Title: t-SNARE coiled-coil homology domain-containing protein (STX2), Gallus gallus

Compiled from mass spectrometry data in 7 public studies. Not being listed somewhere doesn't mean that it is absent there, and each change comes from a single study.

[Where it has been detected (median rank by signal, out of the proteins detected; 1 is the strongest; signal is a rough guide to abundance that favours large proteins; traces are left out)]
DT40 cells; no. 2700 of 5100 (2 studies, 2500 to 2800)
midbrain; no. 3100 of 5800 (1 study)
chondrogenic micromass culture; no. 3700 of 5900 (1 study)
brain; no. 4000 of 6300 (1 study)

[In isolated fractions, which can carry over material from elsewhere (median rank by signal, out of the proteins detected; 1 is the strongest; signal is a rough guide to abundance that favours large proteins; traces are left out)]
pectoralis major muscle, sarcoplasmic reticulum; no. 300 of 1700 (1 study)

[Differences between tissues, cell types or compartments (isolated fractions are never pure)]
Gallus gallus embryo cells | migrasomes (collagen) vs cell body | 3.1× higher (n=3)